# Ermn – Ermin, Rattus norvegicus

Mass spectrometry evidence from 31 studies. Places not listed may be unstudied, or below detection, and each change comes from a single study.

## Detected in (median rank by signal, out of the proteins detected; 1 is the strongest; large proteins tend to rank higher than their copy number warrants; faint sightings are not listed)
* spinal dorsal horn: no. 180 of 1700 (1 study)
* cerebellar white matter: no. 420 of 4900 (1 study)
* spinal cord: no. 710 of 5500 (4 studies, 590 to 1100)
* trigeminal ganglion: no. 690 of 4800 (1 study)
* neocortex: no. 890 of 3300 (1 study)
* nucleus accumbens: no. 1300 of 5900 (2 studies, 1100 to 1500)
* brain: no. 950 of 3100 (8 studies, middle half 760 to 1300)
* lateral septum: no. 1200 of 3800 (1 study)
* cerebellum molecular layer: no. 1500 of 5100 (1 study)
* visual cortex: no. 920 of 1900 (1 study)
* hippocampus: no. 1400 of 4400 (9 studies, middle half 1000 to 2300)
* medial amygdala: no. 1700 of 4500 (1 study)
* cerebral cortex: no. 1600 of 3900 (1 study)
* medial prefrontal cortex: no. 1800 of 4500 (1 study)
* frontal cortex: no. 2700 of 5800 (2 studies, 990 to 4400)

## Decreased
* hippocampus of 8.5-month-old male rats | NHE6 knockout vs wild type | 1.8× (n=7)

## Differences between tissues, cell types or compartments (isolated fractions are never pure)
* Rattus norvegicus | brain vs liver | quantified only in brain (n=3)
* Rattus norvegicus | liver vs brain | quantified only in brain (n=8, technical repeats)